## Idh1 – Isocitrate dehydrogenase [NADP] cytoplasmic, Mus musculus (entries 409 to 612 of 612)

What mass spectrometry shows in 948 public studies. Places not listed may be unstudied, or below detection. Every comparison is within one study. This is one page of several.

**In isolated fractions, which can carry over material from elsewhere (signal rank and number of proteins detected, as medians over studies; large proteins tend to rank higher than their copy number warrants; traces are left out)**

- bone marrow-derived macrophages, extracellular vesicles  no. 170 of 830 (1 study)
- mesothelial cells, cytosol  no. 380 of 4200 (1 study)
- cerebellar neurons, axons  no. 200 of 1100 (1 study)
- iKras PDAC cells, OOPS organic phase  no. 310 of 2600 (1 study)
- gastrocnemius muscle, soluble fraction  no. 400 of 4300 (1 study)
- frontal cortex, synaptosomes  no. 340 of 3000 (1 study)
- astrocytes, culture medium  no. 380 of 3400 (1 study)
- MC3T3-E1 cells, matrix vesicles  no. 260 of 1600 (1 study)
- MC3T3-E1 osteoblasts, extracellular vesicles  no. 170 of 650 (1 study)
- skeletal muscle, cytosol  no. 260 of 1500 (1 study)
- tail tendon, soluble fraction  no. 350 of 2600 (1 study)
- brown adipose tissue, mitochondria  no. 450 of 4300 (1 study)
- testis, 80S ribosomes  no. 260 of 1400 (1 study)
- brain, synaptoneurosomes  no. 450 of 4300 (1 study)
- lung, nuclear extract  no. 600 of 7400 (1 study)
- cerebral cortex, cytosol  no. 630 of 8200 (1 study)
- brain, synaptic vesicles  no. 400 of 3100 (1 study)
- reprogrammed hepatocytes, culture medium  no. 300 of 1700 (1 study)
- MC38 cells, culture medium  no. 310 of 1800 (1 study)
- triceps brachii muscle, soluble fraction  no. 210 of 720 (1 study)
- urinary bladder, integral membranes  no. 340 of 1800 (1 study)
- heart left ventricle, soluble fraction  no. 500 of 3800 (1 study)
- cerebral cortex, synaptosomes  no. 650 of 6400 (2 studies, 440 to 870)
- blood plasma, extracellular vesicles  no. 340 of 1500 (1 study)
- hippocampus, synaptosomes  no. 620 of 5000 (3 studies, 390 to 1000)
- embryonic stem cells, cytosol  no. 520 of 3300 (1 study)
- liver, nucleus  no. 490 of 2800 (1 study)
- bone marrow, membranes  no. 880 of 8500 (1 study)
- small intestinal epithelial cells, cytosol  no. 680 of 4900 (1 study)
- hippocampus, FACS-sorted mossy fiber synaptosomes  no. 480 of 2400 (1 study)
- brain, membranes  no. 540 of 2800 (2 studies, 170 to 910)
- stem cells, chromatin  no. 680 of 4300 (1 study)
- heart, membranes  no. 730 of 4900 (1 study)
- hippocampus, soluble fraction  no. 400 of 1500 (1 study)
- hepatic stellate cells, cytosol  no. 590 of 3100 (1 study)
- iKras PDAC cells, RNA-bound proteins (OOPS interface)  no. 500 of 2200 (1 study)
- kidney, integral membranes  no. 450 of 1700 (1 study)
- kidney, mitochondria  no. 430 of 1600 (1 study)
- synaptosomes  no. 600 of 3000 (1 study)
- intestinal organoids, mitochondria  no. 600 of 2700 (1 study)
- brain endothelial cells, culture medium  no. 520 of 2000 (1 study)
- brain, mitochondria  no. 650 of 3100 (1 study)
- embryonic stem cells, nucleus  no. 760 of 4200 (1 study)
- dental epithelium, nucleus  no. 540 of 2000 (1 study)
- spinal cord, insoluble fraction  no. 780 of 3800 (1 study)
- striatum, synaptosomes  no. 1100 of 7800 (1 study)
- lung, extracellular vesicles  no. 770 of 3600 (1 study)
- pancreas, soluble fraction  no. 810 of 4000 (1 study)
- striatum synaptosomes, synaptosomes  no. 660 of 2500 (1 study)
- liver, extracellular matrix  no. 710 of 2800 (1 study)
- inferior colliculus, synaptosome-enriched P2 fraction  no. 920 of 4700 (1 study)
- dermal microvascular endothelial cells, extracellular vesicles  no. 800 of 3300 (1 study)
- hippocampus, P2 membrane fraction  no. 760 of 2900 (1 study)
- brain microvessels, microvascular fragments  no. 1500 of 9100 (1 study)
- brain, extracellular vesicles  no. 950 of 3700 (1 study)
- RAW264.7 cells, phagosomes  no. 830 of 2800 (1 study)
- embryonic fibroblasts, membranes  no. 1000 of 3700 (1 study)
- embryonic stem cells, chromatin  no. 1500 of 7900 (1 study)
- brain and spinal cord, myelin  no. 1200 of 4400 (1 study)
- retina, membranes  no. 1200 of 4200 (1 study)
- early differentiated embryonic stem cells, chromatin  no. 1200 of 4200 (1 study)
- C2C12 cells, nucleus  no. 1700 of 5800 (1 study)

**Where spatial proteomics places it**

- cytosol  E14TG2a cells
- cytoplasm  liver

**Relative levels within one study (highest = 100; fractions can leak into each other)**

- mesangial cells 100, glomerular endothelial cells 48, podocytes 29
- liver 100, kidney 78, lung 44, spleen 40, down to cerebellum 33
- liver 100, kidney 65, brain 19
- kidney 100, lung 32, spleen 7, thymus 5
- tendon 100, skeletal muscle 45, muscle-tendon junction 42
- cultured microglia 100, BV-2 cells 64, microglia 38
- liver 100, kidney 74, brain 17
- kidney 100, gonadal adipose tissue 65, subcutaneous white adipose tissue 57, liver 52, down to brain 13
- fractions of neural stem cells: cytosol 100, whole 49, nucleus 6
- rod photoreceptors 100, retina 47, cone photoreceptors 40
- fractions of 4T1 cells: 2800 g pellet 100, large extracellular vesicles 89, small extracellular vesicles 50, blebbisomes 23, down to motile vesicles 9

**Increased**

- secreted proteins in concentrated culture supernatant of mouse 9091 pancreatic cancer cells; trametinib plus nintedanib (3 days) vs untreated: 3.7x (n=3)
- secreted proteins in concentrated culture supernatant of mouse 9091 pancreatic cancer cells; trametinib plus nintedanib (7 days) vs untreated: 3.5x (n=3)
- primary B cells from mouse lymph nodes, activated in culture; rapamycin vs no rapamycin, both with anti-IgM + anti-CD40 + IL-4: 1.8x (n=3)
- mouse Ba/F3 cells expressing FLT3-ITD with the insertion in the juxtamembrane domain; quizartinib (24 h) vs untreated: 1.7x (n=4)
- mouse Ba/F3 cells expressing FLT3-ITD with the insertion in the tyrosine kinase domain; quizartinib (24 h) vs untreated: 1.7x (n=4)
- single pre-implantation mouse embryos; mTOR inhibitor (2 days) vs normal E4.5: 1.7x (n=5)
- single pre-implantation mouse embryos; mTOR inhibitor (5 days) vs normal E4.5: 1.6x (n=4)
- blood plasma of C57BL/6 (Black) mice; 5 days after Trypanosoma brucei brucei infection vs before infection, in control Black mice: 4.2x (n=4)
- blood plasma of haptoglobin-knockout mice; 5 days after Trypanosoma brucei brucei infection vs before infection, in haptoglobin-knockout mice: 2.3x (n=4)
- crude mitochondrial fraction from brown adipose tissue of adult mice; cold (6 °C) for 24 h vs thermoneutrality (30 °C): 1.5x (n=3)
- crude mitochondrial fraction from brown adipose tissue of adult mice; cold (6 °C) for 3 days vs thermoneutrality (30 °C): 1.8x (n=3)
- crude mitochondrial fraction from brown adipose tissue of adult mice; cold (6 °C) for 7 days vs thermoneutrality (30 °C): 2.6x (n=3)
- cultured Kras-driven mouse cancer cells (PMXS vector control line); 24 h starvation vs untreated: 1.5x (n=3)
- anti-CD3-activated CD8 T cells from spleens of OT-I/Cas9 mice, expanded in culture; AGN192403 vs vehicle: 1.5x (n=3)
- cochleae of male BALB/c mice vs cochleae of adult male BALB/c mice; neonatal vs normal-hearing adult: 1.6x (n=3)
- mouse embryonic stem cell lines cultured in 2i medium without feeders; NOD vs B6 strain background: 1.9x (n=9)
- chromatin purified by SPACE from 46C mouse embryonic stem cells; 2i + LIF medium vs serum + LIF medium: 4.6x (n=2)
- 46C mouse embryonic stem cells; 2i + LIF medium vs serum + LIF medium: 1.8x (n=2)
- mouse CCE embryonic stem cells; Lsd1 knockout vs wild type: 2.5x (n=4)
- neutrophils differentiated from mouse Hoxb8 cells for 4 days vs mouse Hoxb8 cell-derived progenitors, before differentiation; day 4 neutrophils vs day 0 progenitors, control cells: 2x (n=3)
- mini-gut organoids grown from mouse Lgr5+ intestinal stem cells in Matrigel; differentiated enterocyte-like state (Wnt inhibition with IWP-2) vs crypt-like state (Wnt stimulation with CHIR99021): 4.8x (n=3)
- culture medium of mini-gut organoids grown from mouse Lgr5+ intestinal stem cells; differentiated enterocyte-like state (Wnt inhibition with IWP-2) vs crypt-like state (Wnt stimulation with CHIR99021): 2.5x (n=2)
- mini-gut organoids grown in Matrigel from mouse Lgr5+ intestinal stem cells; differentiated (Wnt inhibition, IWP-2) vs crypt-like (Wnt stimulation, CHIR99021): 4.8x (n=3)
- small intestinal organoids from VillinCreER T2 Cdk8 flox/flox Cdk19 knockout mice; 4-OHT-induced Cdk8 deletion (Cdk8/19 knockout) vs ethanol vehicle: 1.9x (n=3)
- kidney of C57BL/6J mice; 4 weeks vs 1 week of age: 2.5x (n=10)
- leukemia stem cell-enriched GFP+Kit+ bone marrow cells from mice transplanted with LSK cells transduced with an oncogene; AML1-ETO-driven vs MLL-AF9-driven leukemia: 1.5x (n=4)
- Lin-negative leukemia stem cells sorted from spleens of leukemic mice; Slc6a6 (TauT) knockout vs wild type: 1.9x (n=5)
- liver of C57BL/6J mice; 4 weeks vs 1 week of age: 2.6x (n=10)
- quiescent primary lung fibroblasts from mice, grown to confluence in culture; 450 mOsm/l medium vs 350 mOsm/l control, both at 37 °C: 1.4x (n=2)
- cultured primary mouse mast cells; IL-4 vs untreated: 2.4x (n=4)
- cultured primary mouse mast cells; IgE and IL-4 vs untreated: 2.4x (n=4)
- cultured primary mouse mast cells; IL-4 and IL-33 vs untreated: 2.6x (n=4)
- cultured primary mouse mast cells; IgE, IL-4 and IL-33 vs untreated: 2.6x (n=4)
- oocyte-like cells (mini-oocytes) induced in culture from mouse embryonic stem cells vs fully grown oocytes collected from ovaries of mice; 4F mini-oocytes (day 21) vs in vivo fully grown oocytes: 1.5x (n=3)
- neocortex lysate of CD-1 mice; E15.5 vs E14: 1.5x (n=3)
- polysome fraction from neocortex of CD-1 mice; E17 vs E15.5: 1.7x (n=3)
- oocytes isolated from mouse ovaries; postnatal day 5 vs day 2: 2.1x (n=6)
- spleen of C57BL/6J mice; 4 weeks vs 1 week of age: 2x (n=10)
- testes of adult mice; Mov10l1 conditional knockout vs littermate control: 1.6x (n=5)
- testis of six-week-old male C57 mice; NHWD870 (4 mg/kg, 3 weeks) vs untreated: 1.3x (n=3)

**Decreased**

- conditioned medium of lethally irradiated mouse 3T3-J2 fibroblast feeder cells; low-quality vs standard-quality feeder layer, medium at 6 h: 1.8x (n=3)
- conditioned medium of lethally irradiated mouse 3T3-J2 fibroblast feeder cells; low-quality vs standard-quality feeder layer, medium at 16 h: 2x (n=3)
- amniotic fluid of mouse fetuses; day 17 vs day 15: 4.7x (n=3)
- primary B cells from mouse lymph nodes, activated in culture; LPS + IL-4 stimulation vs naive: 2.4x (n=3)
- primary B cells from mouse lymph nodes; activated vs naive: 2.6x (n=3)
- CD19+ B cells sorted from lymph nodes of adult C57BL/6 mice; LPS and IL-4 (24 h) vs naive: 1.8x (n=3)
- B cells purified from lymph nodes of adult C57BL/6 mice; anti-CD40 + IL-4 (40 h) vs naive: 3x (n=3)
- B cells purified from lymph nodes of adult C57BL/6 mice; anti-IgM (40 h) vs naive: 2.3x (n=3)
- B cells purified from lymph nodes of adult C57BL/6 mice; anti-IgM + anti-CD40 (40 h) vs naive: 2.3x (n=3)
- B cells purified from lymph nodes of adult C57BL/6 mice; anti-IgM + anti-CD40 + IL-4 (40 h) vs naive: 3x (n=3)
- B cells purified from lymph nodes of adult C57BL/6 mice; anti-IgM + IL-4 (40 h) vs naive: 3.6x (n=3)
- bone marrow-derived macrophages from C57BL/6 mice differentiated in culture with M-CSF; PGN4.9 nanoadjuvant vs no nanoadjuvant, in IL-4-polarised macrophages: 2x (n=3)
- sorted CD45-intermediate B220-intermediate IgM-negative pro- and pre-B cell precursors from bone marrow of mice; leukemia with homozygous mutant IL7R vs control pro/pre-B cells: 1.6x (n=3)
- brain of C57BL/6J mice; 4 weeks vs 1 week of age: 2.9x (n=9)
- crude synaptic vesicle fraction from brains of mice; 3 months vs 1 month old, wild type: 1.5x (n=3)
- bronchoalveolar lavage fluid of mice after intratracheal instillation; carbon black (162 µg, day 1) vs vehicle control: 3.7x (n=3)
- bronchoalveolar lavage fluid of mice; LPS (48 h) vs unchallenged, wild type mice: 2.5x
- bronchoalveolar lavage fluid of mice; LPS (48 h) vs unchallenged, mannose receptor knockout mice: 2.4x
- conditioned serum-free medium of differentiated C2C12 myotubes; insulin (10 nM, 6 h) vs untreated: 2x (n=5)
- primary CD4+ T cells from mice transduced with an empty vector; CD3/CD28 activation for 24 h vs non-stimulated, empty vector: 1.9x (n=4)
- primary CD4+ T cells from mice transduced with an empty vector; CD3/CD28 activation for 48 h vs non-stimulated, empty vector: 2.3x (n=4)
- CD8+ T cells from wild-type mice; CD3/CD28 stimulation for 48 h vs not stimulated, Foxk1 knockout: 2.4x (n=4)
- decellularized extracellular matrix of colon from mice; DSS colitis day 10 vs healthy: 1.6x (n=5)
- EpCAM+ colonic epithelial cells sorted from distal colon of C57BL/6 mice; wild-type C. rodentium-attached cells (6 dpi) vs uninfected: 1.7x (n=3)
- EpCAM+ colonic epithelial cells sorted from distal colon of C57BL/6 mice; CRM12 C. rodentium-attached cells (6 dpi) vs uninfected: 1.9x (n=3)
- in vitro activated cytotoxic T lymphocytes from mouse, maintained in IL-2; Usp30 knockout vs wild type, IL-2 maintained: 2.1x (n=4)
- in vitro activated cytotoxic T lymphocytes from mouse, maintained in IL-2; Usp30 knockout vs wild type, both restimulated with anti-CD3 for 4.5 h: 1.9x (n=4)
- in vitro activated cytotoxic T lymphocytes from mouse, maintained in IL-2; Usp30 knockout vs wild type, both restimulated with anti-CD3 for 4.5 h plus cycloheximide: 2x (n=4)
- mouse embryonic fibroblasts and early iPSC colonies during reprogramming with Yamanaka factors; CYLD-deficient vs wild-type, day 3 of reprogramming: 2.3x (n=3)
- mouse embryonic fibroblasts and early iPSC colonies during reprogramming with Yamanaka factors; CYLD-deficient vs wild-type, day 4 of reprogramming: 3.3x (n=3)
- mouse embryonic fibroblasts; CLPP siRNA vs non-targeting control siRNA: 1.7x (n=4)
- mouse embryonic fibroblasts; CLPP siRNA vs control, both treated with 1.5 mM IMT for 48 h: 1.5x (n=4)
- mouse embryonic stem cells (E14TG2a) differentiated towards epiblast-like cells; 48 h of epiblast-like cell induction vs untreated: 2.2x (n=4)
- mouse embryonic stem cells (E14TG2a) differentiated towards epiblast-like cells; 72 h of epiblast-like cell induction vs untreated: 2.6x (n=4)
- mouse E14Tg2a embryonic stem cells; serum/LIF steady state vs 2iL ground state: 4.1x (n=3)
- mouse E14Tg2a embryonic stem cells; epiblast-like stem cells (72 h) vs 2iL ground state: 2.6x (n=3)
- mouse E14Tg2a embryonic stem cells; 2iL to serum/LIF for 3 days vs 2iL: 2.7x (n=3)
- mouse E14Tg2a embryonic stem cells; 2iL to serum/LIF for 7 days vs 2iL: 2.5x (n=3)
- mouse CCE embryonic stem cells; wild-type LSD1 rescue vs Lsd1 knockout: 2.5x (n=4)
- mouse CCE embryonic stem cells; catalytic-mutant LSD1 (A540E/K662A) rescue vs Lsd1 knockout: 2.2x (n=4)
- epiblast-like cells differentiated for 48 h from mouse J1 embryonic stem cells vs naive mouse J1 embryonic stem cells cultured in 2i/LIF; epiblast-like cells (48 h differentiation) vs naive embryonic stem cells, both wild type: 1.6x (n=3)
- epididymal visceral white adipose tissue of mice; 4 weeks high-fat diet then 4 weeks chow vs 8 weeks regular chow: 1.7x (n=5)
- hearts of 26-day-old Bud23 fl/fl mice; Bud23 knockout (Mck-Cre) vs Cre-negative littermate control: 1.7x (n=3)
- hearts of mice; Rbm20-R636Q homozygous (DCM) vs wild type, both given PBS: 1.5x (n=4)
- immortalized mouse macrophages (wild type); LPS (6 h) vs untreated: 1.5x (n=3)
- immortalized mouse macrophages (wild type); LPS (24 h) vs untreated: 1.6x (n=3)
- immortalized mouse macrophages with CRISPR MARCKS knockout; LPS (6 h) vs untreated, in MARCKS knockout cells: 1.6x (n=3)
- immortalized mouse macrophages with CRISPR MARCKS knockout; LPS (24 h) vs untreated, in MARCKS knockout cells: 1.6x (n=3)
- intestinal epithelial cells isolated from the colon of mice; wild-type Citrobacter rodentium infection vs uninfected: 1.6x (n=2)
- kidney of adult mice; unilateral ureteral obstruction vs sham operation: 1.9x (n=5)
- extracted fraction of kidneys from mice; Pkd1nl/nl vs wild type: 2.1x (n=4)
- mitochondria isolated from liver of adult C3H/HeJ mice; DEN-induced tumor vs saline-treated liver: 2.8x (n=8)
- liver of male C57BL/6 mice; CCl4 vs olive oil control: 1.4x (n=3)
- liver of LAP-tTA/tetO-MYC mice; MYC-driven hepatocellular carcinoma (MYC on) vs normal liver (MYC off): 14x (n=9)
- liver of mice; liver-specific Lonp1 knockout vs wild type: 2.4x (n=3)
- extracellular vesicles from mouse macrophage cultures; Ba-EVs (periodontitis model) vs control EVs: 1.4x (n=3)
- mouse MH22a hepatoma cells; tirapazamine-resistant subline (kept in 5 µM tirapazamine) vs parental line: 1.3x (n=3)
- naive CD4+ T cells purified from spleens of mice; 24 h activation with anti-CD3/CD28 vs resting, young mice: 22x (n=3)
- serum-free conditioned medium of mouse RAW264.7 macrophage cells; DMXAA (4 h) vs DMSO: 1.9x (n=3)
- superior mesenteric artery of 14-week-old mice; smooth muscle-specific LRP1 knockout vs wild type: 1.8x (n=4)
- murine T cells; hypoxia vs normoxia, wild type: 1.9x (n=4)

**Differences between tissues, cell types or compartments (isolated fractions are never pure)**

- extracellular vesicles from mouse 4T1 breast cancer cells; MoVes vs small EVs: 4.7x lower (n=3)
- extracellular vesicles from mouse 4T1 breast cancer cells; MoVes vs large EVs: 11x lower (n=3)
- Mus musculus; brain capillary fraction vs whole brain lysate: 10x lower (n=4)
- Mus musculus synaptic membranes; cerebellum vs hippocampus, males: 1.7x higher (n=4)
- Mus musculus; secretory progenitors and deep crypt secretory cells vs stem cells: 2.4x lower (n=3)
- FACS-sorted cells from mouse embryonic stem cell-derived gastruloids; RFP-positive vs reporter-negative cells: 1.7x higher (n=3)
- Mus musculus; kidney vs brain: 3.4x higher (n=2)
- Mus musculus; kidney vs brain: 4.3x higher (n=2)
- Mus musculus nuclear extract; kidney vs liver, ZT10: 1.8x lower (n=3)
- Mus musculus; abscess vs cortex, 4 days post infection: 2.8x lower (n=3)
- heart tissue of mice; left atrium vs left ventricle: 1.5x lower (n=3)
- Mus musculus; Lgr5-high cells vs Lgr5-low cells: 2x lower (n=12)
- Mus musculus; liver vs brain: 5.2x higher (n=2)
- Mus musculus liver; pericentric heterochromatin vs whole nuclei, liver: 78x lower (n=3)
- Mus musculus; liver vs brain: 5.8x higher (n=2)
- Mus musculus; lung vs kidney: 3.7x lower (n=3)
- Mus musculus membranes; lung vs liver: 21x lower (n=3)
- Mus musculus nuclear extract; lung vs liver, ZT7: 3.9x lower (n=3)
- Mus musculus nuclear extract; lung vs liver, ZT10: 15x lower (n=3)
- Mus musculus; mesangial cells vs endothelial cells: 2.1x higher (n=5)
- mouse neural stem cells; nucleus vs whole cell input: 7.8x lower (n=4)
- mouse neural stem cells; nucleus vs cytosol: 16x lower (n=4)
- Mus musculus; sorted mast cells vs total peritoneal exudate cells: 2.5x lower (n=6)
- Mus musculus; preCFU-E vs preMegE, both wild type: 1.9x lower (n=3)
- heart tissue of mice; right atrium vs right ventricle: 1.8x lower (n=3)
- soleus muscle of mice, dissected into parts; tendon vs central muscle: 2.3x higher (n=4)
- soleus muscle of mice, dissected into parts; tendon vs muscle-tendon junction: 2.2x higher (n=4)
- Mus musculus; thymus vs spleen: 1.6x lower (n=3)